Title: Homo sapiens Glucosylceramidase (B7Z6S9)

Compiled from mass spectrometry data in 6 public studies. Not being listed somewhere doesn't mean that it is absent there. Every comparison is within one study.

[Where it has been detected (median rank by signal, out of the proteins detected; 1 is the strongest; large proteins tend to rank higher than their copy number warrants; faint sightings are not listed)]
coronary artery smooth muscle cells [rank 450 of 3600 (2 studies, 210 to 680)]
hTERT-BJ-5ta fibroblasts [rank 600 of 2300 (1 study)]
craniopharyngioma [rank 1500 of 5300 (1 study)]
HMC3 cells [rank 2300 of 8200 (1 study)]

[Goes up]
interferon gamma (M1 polarisation) vs M-CSF-only control — surface proteins of human monocyte-derived macrophages differentiated in culture from CD14+ blood monocytes — 1.5× (n=2)